# Sel1 domain protein repeat-containing protein (ZMO1969), Zymomonas mobilis

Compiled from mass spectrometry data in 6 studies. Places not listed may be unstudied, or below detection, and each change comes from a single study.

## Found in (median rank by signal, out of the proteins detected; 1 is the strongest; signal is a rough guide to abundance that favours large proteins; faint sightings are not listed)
• cultured cells [#910 of 1500 (6 studies, 800 to 1100)]

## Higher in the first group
• cell pellets of Zymomonas mobilis ZM4 expressing Caulobacter crescentus glycosyl hydrolase GH3; cellobiose-adapted growth vs glucose growth: 1.6-fold (n=3)
• Zymomonas mobilis ZM4 cultures grown anaerobically; 0.1 M isobutanol vs untreated minimal medium: 1.6-fold (n=4)
• Zymomonas mobilis ZM4 cultures grown anaerobically; 0.15 M isobutanol vs untreated minimal medium: 2.8-fold (n=4)

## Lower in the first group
• extracellular fraction (culture supernatant) of Zymomonas mobilis ZM4 expressing Caulobacter crescentus glycosyl hydrolase GH3; sucrose-adapted growth vs glucose growth: 2.4-fold (n=3)
• Zymomonas mobilis ZM4 cells grown in minimal medium with glucose vs Zymomonas mobilis ZM4 cells grown in rich medium with glucose; minimal vs rich medium, anaerobic, growth phase: 2.3-fold (n=3)
• Zymomonas mobilis ZM4 cells grown in minimal medium with glucose vs Zymomonas mobilis ZM4 cells grown in rich medium with glucose; minimal vs rich medium, anaerobic, stationary phase: 2.8-fold (n=3)
• Zymomonas mobilis ZM4 cultures grown anaerobically; 50% hydrolysate vs minimal medium: 2.7-fold (n=3)
• Zymomonas mobilis ZM4 cultures grown anaerobically; 100% hydrolysate vs minimal medium: 4-fold (n=3)